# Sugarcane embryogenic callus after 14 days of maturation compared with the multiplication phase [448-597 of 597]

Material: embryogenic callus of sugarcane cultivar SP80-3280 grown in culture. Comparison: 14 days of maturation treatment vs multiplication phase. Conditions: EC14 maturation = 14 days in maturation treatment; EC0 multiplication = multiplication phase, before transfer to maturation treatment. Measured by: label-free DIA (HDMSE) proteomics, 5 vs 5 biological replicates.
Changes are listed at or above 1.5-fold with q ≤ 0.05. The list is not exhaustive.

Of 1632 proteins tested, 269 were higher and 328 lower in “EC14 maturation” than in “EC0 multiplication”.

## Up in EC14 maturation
Sspon.03G0020230-1A (Octicosapeptide/Phox/Bem1p family protein): 1.6x, q=0.002; Sspon.03G0016980-3C (retrotransposon protein, putative, unclassified): 1.6x, q=0.04; Sspon.03G0029970-1B (2,3-bisphosphoglycerate-independent phosphoglycerate mutase): 1.6x, q=0.0007; Sspon.01G0006740-1A (40S ribosomal protein S3a): 1.6x, q=2e-05; Sspon.04G0008880-1A (glucose-6-phosphate 1-dehydrogenase, cytoplasmic isoform-like): 1.6x, q=0.006; Sspon.07G0016040-1A (actin-97): 1.6x, q=0.0002; Sspon.03G0016320-1A (coatomer subunit beta-2): 1.6x, q=0.0001; Sspon.02G0023790-2B (60S ribosomal protein L15): 1.6x, q=0.0003; Sspon.05G0001560-1A (Leucine--tRNA ligase, cytoplasmic): 1.6x, q=0.004; Sspon.07G0019700-1A (dihydrolipoyllysine-residue acetyltransferase component 5 of pyruvate dehydrogenase complex, chloroplastic): 1.6x, q=0.007; Sspon.08G0022540-3D (sucrose synthase 1): 1.6x, q=0.006; Sspon.01G0031230-2B (ras-related protein RABE1c): 1.6x, q=0.002; Sspon.02G0004830-1A (polygalacturonase inhibitor 1): 1.6x, q=0.04; Sspon.08G0011900-4D (triacylglycerol lipase-like 1): 1.6x, q=0.001; Sspon.01G0018700-1A (Cell division control protein 48 homolog D): 1.6x, q=0.02; Sspon.03G0009670-1A (aspartic proteinase oryzasin-1-like): 1.6x, q=0.005; Sspon.01G0053870-1C (3-hydroxyisobutyryl-CoA hydrolase 1): 1.6x, q=0.007; Sspon.01G0019080-1A (Chaperonin CPN60-2, mitochondrial): 1.6x, q=0.0001; Sspon.04G0004650-1A (enhancer of mRNA-decapping protein 4): 1.6x, q=0.004; Sspon.01G0026820-1A (coatomer subunit alpha-3): 1.6x, q=9e-05; Sspon.04G0011260-1A (acetyl-coenzyme A synthetase, chloroplastic/glyoxysomal): 1.6x, q=0.007; Sspon.02G0032270-3D (Malate dehydrogenase, glyoxysomal): 1.5x, q=0.01.
Sspon.06G0024440-1B (probable calcium-binding protein CML7): 1.5x, q=0.006; Sspon.01G0021320-1T (heat shock 70 kDa protein, mitochondrial): 1.5x, q=0.0005; Sspon.01G0029830-2D (dnaJ protein homolog): 1.5x, q=0.0001; Sspon.07G0000580-1A (Spliceosome RNA helicase BAT1 isoform 1): 1.5x, q=0.0007; Sspon.04G0008880-1P (glucose-6-phosphate 1-dehydrogenase, cytoplasmic isoform): 1.5x, q=0.004; Sspon.06G0011180-1A (predicted protein): 1.5x, q=0.005; Sspon.04G0029560-1B (bifunctional protein FolD 4, chloroplastic): 1.5x, q=0.002; Sspon.05G0036590-1C (Clathrin heavy chain 2 -like protein): 1.5x, q=0.003; Sspon.06G0005670-1A (NADP-dependent glyceraldehyde-3-phosphate dehydrogenase): 1.5x, q=0.001; Sspon.05G0001970-2B (Plasma membrane ATPase): 1.5x, q=0.002; Sspon.03G0000100-1A (transaldolase 2): 1.5x, q=0.0007; Sspon.04G0027210-2C (T-complex protein 1 subunit gamma): 1.5x, q=0.0004; Sspon.07G0011420-4D (NADP-dependent malic enzyme, chloroplastic): 1.5x, q=0.01; Sspon.08G0020640-1P (phosphoenolpyruvate carboxylase): 1.5x, q=0.0002; Sspon.04G0008860-1A (Glyceraldehyde-3-phosphate dehydrogenase 3, cytosolic): 1.5x, q=0.0004; Sspon.05G0008360-3C (glucose-6-phosphate 1-dehydrogenase, cytoplasmic isoform-like): 1.5x, q=0.008; Sspon.02G0007310-1P (nucleoside diphosphate kinase 1): 1.5x, q=0.003; Sspon.01G0029750-1A (probable glutathione S-transferase GSTU1): 1.5x, q=0.02; Sspon.01G0007630-1A (tubulin alpha-2 chain): 1.5x, q=0.005; Sspon.05G0012370-4D (chaperone protein ClpC1, chloroplastic): 1.5x, q=0.001; Sspon.04G0010390-1P (probable L-ascorbate peroxidase 7, chloroplastic): 1.5x, q=0.003.

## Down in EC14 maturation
Sspon.04G0002970-1A (protein EXORDIUM): 1.8x, q=0.002; Sspon.05G0015870-2B (ATP-dependent (S)-NAD(P)H-hydrate dehydratase): 1.8x, q=3e-05; Sspon.01G0063130-1D (protein NUCLEAR FUSION DEFECTIVE 2): 1.8x, q=0.02; Sspon.04G0014420-2P (peroxidase P7-like): 1.8x, q=0.01; Sspon.03G0024960-1A (Plasma membrane-associated cation-binding protein 1): 1.8x, q=0.003; Sspon.05G0020400-2P (Putative alpha-L-arabinofuranosidase family protein): 1.8x, q=0.01; Sspon.01G0047030-1B (chemocyanin precursor): 1.8x, q=0.001; Sspon.03G0009670-1P (Aspartic proteinase A1): 1.8x, q=0.003; Sspon.04G0001210-2C (quinone oxidoreductase PIG3-like): 1.8x, q=0.0001; Sspon.03G0024550-1A (P-loop containing nucleoside triphosphate hydrolase superfamily protein): 1.8x, q=0.005; Sspon.03G0034930-3D (cysteine proteinase inhibitor 12): 1.8x, q=0.0003; Sspon.02G0029310-2B (probable inactive purple acid phosphatase 1): 1.8x, q=0.004; Sspon.06G0006110-2B (HMG-Y-related protein A): 1.8x, q=0.002; Sspon.07G0006270-2B (probable mediator of RNA polymerase II transcription subunit 37c): 1.8x, q=6e-05; Sspon.08G0022610-3D (26S protease regulatory subunit 7A): 1.8x, q=0.002; Sspon.07G0020680-1A (2-alkenal reductase (NADP(+)-dependent)-like): 1.8x, q=0.02; Sspon.04G0005750-4D (60S ribosomal protein L12): 1.7x, q=3e-06; Sspon.02G0033420-1B (1-Cys peroxiredoxin PER1): 1.7x, q=0.001; Sspon.02G0036140-1B (26S proteasome regulatory subunit 4 homolog): 1.7x, q=0.002; Sspon.01G0007880-1A (17.9 kDa class I heat shock protein): 1.7x, q=0.006; Sspon.07G0029210-1B (Beta-galactosidase 9): 1.7x, q=0.005; Sspon.04G0006260-1A (oil body-associated protein 1A): 1.7x, q=0.007; Sspon.08G0011600-1A (alpha/beta-Hydrolases superfamily protein): 1.7x, q=0.007; Sspon.03G0024450-3C (aspartate--tRNA ligase 2, cytoplasmic-like): 1.7x, q=0.002; Sspon.03G0034930-1B (cysteine proteinase inhibitor 12): 1.7x, q=0.0001.
Sspon.07G0016180-3D (PHD finger protein ALFIN-LIKE 7): 1.7x, q=0.006; Sspon.02G0032530-2B (Plasma membrane ATPase 4): 1.7x, q=0.0007; Sspon.06G0000240-1A (eukaryotic translation initiation factor 6-2): 1.7x, q=0.002; Sspon.02G0006700-2C (Reactive Intermediate Deaminase A, chloroplastic): 1.7x, q=0.01; Sspon.02G0008540-3C (Chitin elicitor-binding protein): 1.7x, q=0.0007; Sspon.08G0003790-4D (putative alpha-glucosidase): 1.7x, q=0.0009; Sspon.02G0041800-2C (xylanase inhibitor protein 1-like): 1.7x, q=0.01; Sspon.08G0000290-1A (Protease 2): 1.7x, q=0.004; Sspon.06G0014650-2C (probable alpha-mannosidase At5g13980 isoform X2): 1.7x, q=0.005; Sspon.02G0051760-1C (ABC transporter F family member 4): 1.7x, q=0.006; Sspon.08G0016040-1A (enolase 1): 1.7x, q=3e-05; Sspon.05G0024210-1B (thioredoxin-like protein CXXS1): 1.7x, q=0.002; Sspon.05G0008110-2B (protein HEAT INTOLERANT 4): 1.7x, q=0.001; Sspon.06G0006110-1A (HMG-Y-related protein A): 1.7x, q=0.002; Sspon.06G0002200-3C (Pumilio homolog 5): 1.7x, q=0.02; Sspon.08G0007950-3C (protein DJ-1 homolog A): 1.7x, q=0.0002; Sspon.04G0024940-2C (60S ribosomal protein L6): 1.7x, q=0.01; Sspon.02G0045970-2C (acetyl-CoA acetyltransferase, cytosolic 1-like): 1.7x, q=0.004; Sspon.03G0033350-2C (DEAD-box ATP-dependent RNA helicase 15): 1.7x, q=0.002; Sspon.08G0009020-1A (UPF0061 protein azo1574): 1.7x, q=0.007; Sspon.01G0035630-1B (Vicilin-like seed storage protein): 1.7x, q=0.003; Sspon.01G0007600-1A (beta-glucosidase BoGH3B-like): 1.7x, q=0.0004; Sspon.01G0022790-1A (DEK domain-containing chromatin associated protein): 1.6x, q=0.02; Sspon.07G0000930-2B (low-temperature-induced cysteine proteinase): 1.6x, q=0.002; Sspon.01G0021240-2B (probable serine protease EDA2): 1.6x, q=0.001.
Sspon.05G0018140-2C (Dirigent protein 21): 1.6x, q=0.03; Sspon.01G0038140-2C (Vicilin-like seed storage protein): 1.6x, q=0.02; Sspon.05G0029720-1B (Alba DNA/RNA-binding protein): 1.6x, q=0.001; Sspon.07G0015180-1A (glutathione S-transferase DHAR2): 1.6x, q=9e-05; Sspon.04G0015030-3C (aminopeptidase M1-A): 1.6x, q=5e-05; Sspon.02G0000970-2B (Alpha-galactosidase 3): 1.6x, q=0.01; Sspon.04G0008080-1A (adenosine kinase 2): 1.6x, q=8e-05; Sspon.04G0016560-1A (Kynurenine formamidase): 1.6x, q=0.001; Sspon.02G0041800-1B (xylanase inhibitor protein 1-like): 1.6x, q=0.005; Sspon.03G0018250-4D (ricin B-like lectin R40G3): 1.6x, q=0.009; Sspon.01G0063130-1P (protein NUCLEAR FUSION DEFECTIVE 2): 1.6x, q=0.04; Sspon.05G0025490-2C (probable plastid-lipid-associated protein 2, chloroplastic): 1.6x, q=0.004; Sspon.06G0010720-2B (ramosa 1 enhancer locus 2): 1.6x, q=0.007; Sspon.02G0000790-1T (zinc finger BED domain-containing protein RICESLEEPER 2): 1.6x, q=0.002; Sspon.05G0009020-3D (Copper methylamine oxidase): 1.6x, q=0.002; Sspon.07G0006650-3C (universal stress protein PHOS32): 1.6x, q=0.0002; Sspon.05G0016070-1A (serine carboxypeptidase-like 42): 1.6x, q=0.01; Sspon.01G0048030-1B (alpha-expansin 6 precursor): 1.6x, q=0.003; Sspon.06G0021820-1B (aminopeptidase M1-B): 1.6x, q=2e-05; Sspon.07G0011420-1A (NADP-dependent malic enzyme, chloroplastic): 1.6x, q=0.02; Sspon.01G0048510-1B (histone H1): 1.6x, q=0.01; Sspon.06G0019680-2D (aminoacylase-1): 1.6x, q=0.02; Sspon.01G0008860-1T (ricin B-like lectin R40G2): 1.6x, q=0.002; Sspon.08G0011590-2B (acyl-peptide hydrolase-like): 1.6x, q=0.0003; Sspon.07G0006870-1A (60S acidic ribosomal protein P2B): 1.6x, q=5e-05.
Sspon.01G0047800-1B (calreticulin-like): 1.6x, q=0.003; Sspon.05G0008290-3C (malate synthase, glyoxysomal): 1.6x, q=0.001; Sspon.02G0011320-2B (methyl binding domain108): 1.6x, q=0.03; Sspon.04G0016140-1P (peroxiredoxin-2E-1, chloroplastic): 1.6x, q=0.02; Sspon.01G0035630-2D (Vicilin-like seed storage protein): 1.6x, q=0.002; Sspon.08G0011400-1A (Protein EXORDIUM): 1.6x, q=0.0003; Sspon.02G0045710-2D (phospholipase D alpha 1): 1.6x, q=0.002; Sspon.01G0011020-1A (Non-specific lipid transfer protein-like 1): 1.6x, q=0.0002; Sspon.01G0038980-1B (RNA-binding (RRM/RBD/RNP motifs) family protein): 1.6x, q=0.001; Sspon.06G0000330-2B (14-3-3-like protein GF14-A): 1.6x, q=0.0004; Sspon.04G0012410-2C (cysteine proteinase 1): 1.6x, q=0.03; Sspon.05G0009380-4D (ATP-dependent 6-phosphofructokinase 2): 1.6x, q=0.002; Sspon.07G0000500-1A (RGG repeats nuclear RNA binding protein A): 1.6x, q=0.02; Sspon.07G0011510-1A (Heat shock 70 kDa protein 14): 1.6x, q=0.0001; Sspon.08G0001270-2B (endoplasmin homolog): 1.6x, q=0.002; Sspon.02G0013720-3D (phospholipid:diacylglycerol acyltransferase 1): 1.5x, q=0.01; Sspon.02G0038250-1B (putative endo-1,3(4)-beta-glucanase 2): 1.5x, q=0.008; Sspon.05G0001300-1P (cysteine protease 1 precursor): 1.5x, q=0.002; Sspon.02G0029050-2B (osmotin-like protein): 1.5x, q=0.003; Sspon.04G0005180-1A (protein CROWDED NUCLEI 1): 1.5x, q=0.04; Sspon.01G0004450-1A (proteasome subunit alpha type-6): 1.5x, q=0.0001; Sspon.08G0017570-1B (Peptidyl-prolyl cis-trans isomerase, microsomal): 1.5x, q=9e-05; Sspon.05G0007380-1A (Grx_C2.2 - glutaredoxin subgroup I): 1.5x, q=0.003; Sspon.04G0011700-1A (Peroxidase 2): 1.5x, q=0.02; Sspon.07G0004740-2B (universal stress protein PHOS32): 1.5x, q=0.0004.
Sspon.07G0003260-3D (putative aldehyde dehydrogenase MIS1): 1.5x, q=0.002; Sspon.06G0008900-1A (3-hydroxyacyl-[acyl-carrier-protein] dehydratase FabZ): 1.5x, q=0.0002; Sspon.02G0021520-3C (Putative pol polyprotein): 1.5x, q=0.01; Sspon.02G0046580-2D (xylose isomerase): 1.5x, q=0.005; Sspon.03G0032470-3D (putative aldo-keto reductase 1): 1.5x, q=0.005; Sspon.03G0010240-1A (GTP-binding nuclear protein Ran-3): 1.5x, q=0.0003; Sspon.01G0036320-2D (allene oxide synthase 2): 1.5x, q=0.002.